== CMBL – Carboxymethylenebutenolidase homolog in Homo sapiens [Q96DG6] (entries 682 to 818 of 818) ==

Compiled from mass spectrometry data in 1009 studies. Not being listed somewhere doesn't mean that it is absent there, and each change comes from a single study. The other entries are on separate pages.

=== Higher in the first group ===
  apical-out suspension culture vs Matrigel culture, both in differentiation medium for 6 days, in human jejunal enteroids derived from adult stem cells: 3.1-fold (n=4)
  ATP6V1E1 knockdown vs non-targeting control, in lysosomes isolated by Lyso-IP from human K562 CRISPRi cells (total lysosomal extract): 1.5-fold (n=3)
  differentiation day 2 (48 h) vs proliferating myoblasts (day -1), in immortalized human KM155C25 skeletal muscle satellite cells: 1.4-fold (n=3)
  differentiation day 3 (72 h) vs proliferating myoblasts (day -1), in immortalized human KM155C25 skeletal muscle satellite cells: 1.3-fold (n=3)
  aortic valve stenosis vs mitral valve regurgitation, in left ventricular myocardial tissue of human adults: 1.7-fold (n=17)
  hepatocellular carcinoma vs intrahepatic cholangiocarcinoma on normal liver, in fresh-frozen tumour tissue from patients with liver or bile duct cancers: 16-fold (n=6)
  LNCaP prostate cancer cells vs benign RWPE-1 cells, both in MEM, in human LNCaP prostate cancer cells vs human RWPE-1 benign prostate epithelial cells: 8.1-fold (n=3)
  cisplatin-resistant vs cisplatin-sensitive, in human MDA-MB-231 triple-negative breast cancer cells: 1.8-fold (n=3)
  palbociclib (7 days) vs DMSO, in serum-containing medium, in human MDA-MB-231 breast cancer cells: 1.6-fold (n=2)
  palbociclib (7 days) vs DMSO, serum-free medium for the last 24 h, in human MDA-MB-231 breast cancer cells: 1.5-fold (n=3)
  palbociclib (7 days) vs DMSO, in serum-free culture medium of human MDA-MB-231 breast cancer cells: 1.7-fold (n=3)
  talazoparib (50 nM, 48 h) vs DMSO, in human MEL202 R625G-DEG (SF3B1 revertant, degron knock-in) uveal melanoma cells: 1.3-fold (n=2)
  pomalidomide (24 h) vs DMSO, in human MM.1S multiple myeloma cells: 1.5-fold (n=2)
  YKL-06-102 (24 h) vs DMSO, in human MM.1S multiple myeloma cells: 1.6-fold (n=2)
  EZH2 inhibitor vs DMSO, in human OCI-Ly18 diffuse large B cell lymphoma cells: 1.8-fold (n=4)
  DOT1L inhibitor plus EZH2 inhibitor vs DMSO, in human OCI-Ly18 diffuse large B cell lymphoma cells: 2.3-fold (n=4)
  EZH2 inhibitor vs DMSO, in human OCI-Ly8 diffuse large B cell lymphoma cells: 1.8-fold (n=4)
  radioresistant OE33R vs parental radiosensitive OE33P, in human OE33 oesophageal adenocarcinoma cells: 4.3-fold (n=4)
  RMC-7977 (168 h) vs DMSO, in human PANC-1 pancreatic cancer cells: 2.2-fold (n=3)
  day 59 duct-like organoids vs day 13 pancreatic progenitors, in pancreatic cells differentiated in vitro from human embryonic stem cell line HUES8: 3.5-fold (n=3)
  PC3 prostate cancer cells vs benign RWPE-1 cells, both in MEM, in human PC3 prostate cancer cells vs human RWPE-1 benign prostate epithelial cells: 4.8-fold (n=3)
  castration-resistant VCaP-CR vs hormone-naive VCaP tumours, in orthotopic tumours from human VCaP prostate cancer cells grown in the prostate of male nude mice: 2-fold (n=3)
  day 8 vs day 0 of neuronal induction, 2D culture, in human ReNcell neural stem cells differentiated into neurons: 1.6-fold (n=2)
  day 18 vs day 0 of neuronal induction, 2D culture, in human ReNcell neural stem cells differentiated into neurons: 2.2-fold (n=2)
  day 18 vs day 0 of neuronal induction, 3D culture, in human ReNcell neural stem cells differentiated into neurons: 1.4-fold (n=2)
  KSFM vs MEM culture medium in RWPE-1 cells, in human RWPE-1 benign prostate epithelial cells: 1.9-fold (n=3)
  FT671 vs DMSO, undifferentiated, in human SH-SY5Y neuroblastoma cells: 1.8-fold (n=3)
  differentiation for 10 days vs undifferentiated, wild type, in human SH-SY5Y neuroblastoma cells: 2.2-fold (n=3)
  SW620 vs SW480 cells, in human SW620 colorectal adenocarcinoma cells vs human SW480 colorectal adenocarcinoma cells: 4.3-fold (n=3)
  semantic dementia vs non-demented controls, in laser-microdissected grey matter of temporal cortex from human post-mortem brain: 2.3-fold (n=22)
  early-onset Alzheimer's disease vs age-matched cognitively unimpaired younger controls, in post-mortem middle temporal lobe grey matter from human donors: 2-fold (n=11)
  Nutlin-3a (24 h) vs DMSO, in parental cells, in human U2OS osteosarcoma cells: 2.8-fold (n=10)
  Nutlin-3a (24 h) vs DMSO, in RFX7 knock-out cells, in human U2OS osteosarcoma cells: 2.3-fold (n=10)
  reconditioning with whole blood vs decellularized, in tissue-engineered human veins: 3.5-fold (n=15)
  MS chronic inactive lesion vs control white matter, in laser-microdissected formalin-fixed post-mortem human brain tissue: 3.6-fold (n=3)

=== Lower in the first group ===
  term vs second trimester gestation, in extracellular vesicles isolated from human amniotic fluid: 4.3-fold (n=6)
  Crohn's disease affected area vs control, in ascending colon biopsies from pediatric patients: 2.8-fold (n=32)
  ulcerative colitis affected area vs control, in ascending colon biopsies from pediatric patients: 2.7-fold (n=30)
  Crohn's disease affected area vs non-affected area, in ascending colon biopsies from pediatric patients: 2.8-fold (n=32)
  SARS-CoV-2 infection vs mock, in primary human brain astrocytes cultured from healthy cortical tissue: 1.3-fold (n=3)
  HIV-1 and SARS-CoV-2 co-infection vs mock, in primary human brain astrocytes cultured from healthy cortical tissue: 1.6-fold (n=3)
  bone marrow (immature) reticulocytes vs circulating reticulocytes, in human bone marrow reticulocytes vs human circulating reticulocytes isolated from peripheral blood: 5.3-fold (n=4)
  BT-549 triple-negative breast cancer cells vs non-tumorigenic MCF-10A cells, in human BT-549 breast cancer cells vs human MCF-10A breast epithelial cells: 110-fold (n=9)
  ancestral SARS-CoV-2 (7 days) vs UV-inactivated ancestral virus, in human Calu-3 lung adenocarcinoma cells: 1.4-fold (n=3)
  alpha variant SARS-CoV-2 (7 days) vs not infected, in human Calu-3 lung adenocarcinoma cells: 1.4-fold (n=3)
  primary colorectal cancer tumour vs normal colon tissue, in formalin-fixed paraffin-embedded tissue from colorectal cancer patients: 3.8-fold (n=16)
  primary colorectal carcinoma vs normal adjacent mucosa, in colon tissue of patients with metastatic colorectal cancer: 6-fold (n=4)
  colorectal cancer tumor vs adjacent normal tissue, in colon tissue from colorectal cancer patients: 2.4-fold (n=45)
  colorectal adenocarcinoma vs matched benign colonic mucosa, in colorectal adenocarcinoma tissue of colorectal cancer patients vs colonic mucosa of colorectal cancer patients: 1.8-fold (n=15)
  1% O2 vs 20% O2 for 7 days, in primary human coronary artery endothelial cells cultured for 7 days: 1.6-fold (n=5)
  embryoid body differentiation vs undifferentiated stem cells, in embryoid bodies differentiated from human HS980 embryonic stem cells vs human HS980 embryonic stem cells: 1.8-fold (n=3)
  Barrett's esophagus vs normal esophagus, in esophageal biopsies from humans: 1.7-fold (n=5)
  TM9SF2 knockdown vs non-targeting shRNA control, in human H460 lung cancer cells: 1.7-fold (n=3)
  cPDS vs untreated, in human HEK293T cells: 1.9-fold (n=5)
  HNF4A DNA-binding domain deletion vs wild type, at day 9, in hepatic progenitor cells (day 9 of differentiation) derived from human embryonic stem cells: 1.7-fold (n=4)
  serum-free substitute vs fetal bovine serum at seeding, 1 week culture, in 3D spheroids of primary human hepatocytes: 1.6-fold (n=4)
  HCMV infection (48 h) vs mock, in wild-type cells, in human HFF-1 foreskin fibroblasts: 1.9-fold (n=4)
  HCMV infection (72 h) vs mock, in wild-type cells, in human HFF-1 foreskin fibroblasts: 2.6-fold (n=4)
  HCMV infection (48 h) vs mock, in ZAP knockout cells, in human HFF-1 foreskin fibroblasts: 1.6-fold (n=4)
  HCMV infection (72 h) vs mock, in ZAP knockout cells, in human HFF-1 foreskin fibroblasts: 1.9-fold (n=4)
  MG132 (from 2 h after infection) vs no MG132, in vaccinia virus infection at 12 h, in human HFFF-TERT fibroblasts: 1.4-fold (n=3)
  9 days of differentiation vs undifferentiated iPSCs, in human iPSC-derived NGN2-induced glial-free excitatory neurons (igNeurons) differentiated from iPSCs: 2.7-fold (n=3)
  day 40 neurons vs undifferentiated iPSCs, in human iPSC-derived NGN2-induced glial-free excitatory neurons (igNeurons) differentiated from iPSCs: 3.6-fold (n=3)
  day 7 of neuronal induction vs undifferentiated iPSCs, in human iPSC-derived cells carrying doxycycline-inducible NGN2, cultured feeder-free: 2.7-fold (n=3)
  day 14 of neuronal induction vs undifferentiated iPSCs, in human iPSC-derived cells carrying doxycycline-inducible NGN2, cultured feeder-free: 5.1-fold (n=3)
  iPSC 201B7 vs parental dermal fibroblasts, in human induced pluripotent stem cells 201B7 vs human dermal fibroblasts HDF1388 in culture: 4-fold (n=3)
  aneurysm tissue without thrombus vs control aorta, in infrarenal abdominal aorta tissue from human adults: 4-fold (n=5)
  day 14 of neuronal differentiation vs undifferentiated iPSCs, in human KOLF2.1J iPSCs differentiated into neurons in culture: 1.9-fold (n=5)
  day 21 of neuronal differentiation vs undifferentiated iPSCs, in human KOLF2.1J iPSCs differentiated into neurons in culture: 2.1-fold (n=5)
  day 28 of neuronal differentiation vs undifferentiated iPSCs, in human KOLF2.1J iPSCs differentiated into neurons in culture: 1.9-fold (n=5)
  day 5 vs day 0 of doxycycline-induced NGN3 differentiation, in human NGN3-inducible iPSC-derived neurons (NGN3m line) differentiated in culture: 1.8-fold (n=3)
  day 5 vs day 3 of doxycycline-induced NGN3 differentiation, in human NGN3-inducible iPSC-derived neurons (NGN3m line) differentiated in culture: 2.1-fold (n=3)
  day 4 of differentiation vs day 0 iPSCs, in human Ff-I01 iPSCs differentiated into hepatocyte-like cells in 2D culture: 2.2-fold (n=2)
  day 7 of differentiation vs day 0 iPSCs, in human Ff-I01 iPSCs differentiated into hepatocyte-like cells in 2D culture: 2.5-fold (n=3)
  day 9 of differentiation vs day 0 iPSCs, in human Ff-I01 iPSCs differentiated into hepatocyte-like cells in 2D culture: 1.9-fold (n=3)
  day 11 of differentiation vs day 0 iPSCs, in human Ff-I01 iPSCs differentiated into hepatocyte-like cells in 2D culture: 1.6-fold (n=3)
  chromophobe renal cell carcinoma tumour vs adjacent healthy kidney tissue, in adjacent non-tumour kidney tissue from patients with chromophobe renal cell carcinoma: 17-fold (n=10)
  hepatocellular carcinoma tumor vs adjacent non-tumor tissue, in liver tissue from patients with hepatocellular carcinoma: 4.2-fold (n=124)
  hepatocellular carcinoma tumor vs matched adjacent non-tumor tissue, in liver tissue of hepatocellular carcinoma patients: 1.9-fold (n=8)
  lymphocyte-rich hepatocellular carcinoma vs adjacent normal tissue, in formalin-fixed paraffin-embedded liver tissue from patients with hepatocellular carcinoma: 2.8-fold (n=13)
  hepatocellular carcinoma tumor vs adjacent non-tumorous liver, in immune cell-depleted cell pellets (tumor, hepatocyte and stromal cells) from liver tissue of patients with hepatocellular carcinoma: 3.2-fold (n=29)
  severe alcohol-related hepatitis vs healthy liver, in RIPA-soluble protein fraction of human liver tissue: 9.4-fold (n=11)
  alcohol-related cirrhosis vs healthy liver, in RIPA-soluble protein fraction of human liver tissue: 3-fold (n=11)
  severe alcohol-related hepatitis vs alcohol-related cirrhosis, in RIPA-soluble protein fraction of human liver tissue: 2.8-fold (n=12)
  severe alcohol-related hepatitis vs healthy liver, in RIPA-insoluble protein fraction of human liver tissue: 3.8-fold (n=11)
  day 15 of differentiation vs day 0, wild type, in human LUHMES cells differentiated towards neurons in culture: 6.5-fold (n=3)
  squamous cell carcinoma vs adenocarcinoma, in early-stage non-small cell lung cancer tumours: 1.5-fold (n=32)
  TGF-β1 (10 days) vs untreated, in human MCF10A cells: 1.6-fold (n=2)
  co-culture with MDA-MB-231 cells (24 h, Transwell) vs culture alone, in human MCF7 breast cancer cells: 1.4-fold (n=3)
  IGF1 supplementation vs none, day 5 of differentiation, in primary human myotubes differentiated in culture from skeletal muscle myoblasts in serum-free medium: 1.5-fold (n=4)
  pancreatoblastoma vs normal, in formalin-fixed paraffin-embedded pancreas tissue from people: 2.9-fold (n=9)
  500 nM brequinar (7 days) vs DMSO, in human PaTu-8902 pancreatic cancer cells: 1.4-fold (n=3)
  long-term zinc treatment vs untreated, in human PC-3 prostate cancer cells: 1.6-fold (n=3)
  48 h after enzymatic dissociation vs undissociated monolayer, in human induced pluripotent stem cell-derived retinal pigment epithelium monolayers: 1.4-fold (n=3)
  differentiated vs undifferentiated, wild type, in human SH-SY5Y neuroblastoma cells: 1.8-fold (n=3)
  long-term endurance training vs untrained, in men, in vastus lateralis skeletal muscle of adult men: 1.3-fold (n=9)
  500 nM decitabine vs untreated, in human SKOV3-IP1 ovarian cancer cells: 1.5-fold (n=3)
  FAM114A1 and FAM114A2 double knockout vs wild type, in human U2OS cells: 5-fold (n=2)
  TBXT-inhibiting DARPin D4 vs control DARPin E3_5, both with non-targeting sgRNA, in human UM-Chor1 chordoma cells expressing Cas9: 1.9-fold (n=3)
  TBXT-inhibiting DARPin D4 vs control DARPin E3_5, both with IGFBP3 knockout, in human UM-Chor1 chordoma cells expressing Cas9: 1.7-fold (n=3)

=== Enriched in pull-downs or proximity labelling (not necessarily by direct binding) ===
  Sid bait pull-down vs resin without bait, untreated cells, in Sid-bait resin pull-downs from human cultured cells: 5.2-fold (n=3)
  RPN11-tag pull-down vs untagged wild-type control, both crosslinked, in streptavidin pull-downs from human HCT116 cells: 2.4-fold (n=2)
  AIFM1-HA pull-down vs mock, in anti-HA pull-downs from human HEK293T AIFM1 knockout cells: quantified only in AIFM1-HA (n=4)
  NUDT5 Y74F-3xFlag pull-down vs untagged control pull-down, in anti-FLAG pull-downs from human HEK293T cells: 2.6-fold (n=3, technical repeats)
  HA-FLAG-CCNF pull-down vs HA-FLAG-TBC1D7 pull-down, in anti-HA pull-downs from human SH-SY5Y cells stably expressing HA-FLAG-tagged proteins: 4.8-fold (n=3)

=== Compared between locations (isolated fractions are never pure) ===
  embryonal carcinoma cells vs foreskin fibroblasts, in Homo sapiens: 1.9-fold lower (n=3)
  late vs early endosomes, infected without amphotericin B, in Homo sapiens A549 cells: 1.6-fold higher (n=3)
  primary adipocytes vs stromal vascular fraction, in Homo sapiens: 2.2-fold higher (n=7)
  density fraction 4 (endo-lysosomal-enriched EVs) vs fraction 1 (plasma membrane-enriched EVs), in extracellular vesicles isolated by density gradient from postmortem brain tissue of individuals with Alzheimer's disease: 1.6-fold lower (n=8)
  membrane/organelle fraction vs cytosol, resting cells, in Homo sapiens CD4+ T cells: 3.2-fold lower (n=3)
  isolated cerebral vessels vs bulk cortical tissue, in cortical brain tissue of healthy adult humans: 4.8-fold lower (n=4)
  embryonic stem cells vs foreskin fibroblasts, in Homo sapiens: quantified only in Fibroblasts (n=3)
  foreskin fibroblasts vs HS980 embryonic stem cells, in Homo sapiens: 1.4-fold higher (n=3)
  immortalized HCMEC/D3 cells vs primary HBMVEC, in Homo sapiens: 8.9-fold lower (n=3)
  nuclear fraction vs cytoplasmic fraction, in Homo sapiens HEK293F cells: 5.1-fold lower (n=4)
  hepatic stellate cells vs hepatocytes, in Homo sapiens: 64-fold lower (n=3)
  HepG2 cells vs PH5CH hepatocytes, in Homo sapiens: 6.2-fold higher (n=3)
  HT-29 cells vs iPSCs, in Homo sapiens: 2.9-fold higher (n=3)
  HUVECs vs iPSCs, in Homo sapiens: 2.7-fold higher (n=3)
  KURAMOCHI vs NIHOVCAR3 cells, in Homo sapiens: quantified only in KURAMOCHI (n=6)
  KURAMOCHI vs CAOV3 cells, in Homo sapiens: 3.1-fold lower (n=6)
  liver sinusoidal endothelial cells vs hepatocytes, in Homo sapiens: 54-fold lower (n=3)
  hSYN1::dTomato+ neurons vs SOX2::EGFP+ progenitors at day 40, in Homo sapiens: 2.5-fold lower (n=3)
  hSYN1::dTomato+ neurons vs SOX2::EGFP+ progenitors at day 60, in Homo sapiens: 1.6-fold lower (n=3)
  stroma vs tumor epithelium, in Homo sapiens: 2.2-fold lower (n=15)
  PC3 vs 22RV1 cells, both vehicle controls in full medium, in Homo sapiens: 2-fold higher (n=2)
  RKO cells vs iPSCs, in Homo sapiens: 1.6-fold higher (n=3)
  type II vs type I fibers, before training, in Homo sapiens skeletal muscle: 1.9-fold higher (n=12)
  type II vs type I fibers, before training, in Homo sapiens skeletal muscle: 1.7-fold higher (n=12)
  fast-twitch vs slow-twitch fibers, before training, in Homo sapiens skeletal muscle fibers: 1.9-fold higher (n=5)
  fibroblast-like synoviocytes vs mesenchymal stromal cells, in Homo sapiens: 1.8-fold higher (n=5)
  type 2 vs type 1 fibres, before training, in Homo sapiens: 1.6-fold higher (n=4)
  whole adipose tissue vs stromal vascular fraction, in Homo sapiens: 1.7-fold higher (n=7)

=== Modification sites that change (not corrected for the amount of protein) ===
  K118 acetylation (Q96DG6): HDAC3 knockout with catalytically inactive HDAC3 vs wild type, in human HAP1 cells: 2.2-fold lower (n=3)
  K193 acetylation (Q96DG6): HDAC3 knockout with catalytically inactive HDAC3 vs wild type, in human HAP1 cells: 2.3-fold lower (n=3)
  K227 acetylation (Q96DG6): HDAC3 knockout with catalytically inactive HDAC3 vs wild type, in human HAP1 cells: 1.6-fold lower (n=3)
  K36 acetylation (Q96DG6): HDAC3 knockout with catalytically inactive HDAC3 vs wild type, in human HAP1 cells: 1.6-fold lower (n=3)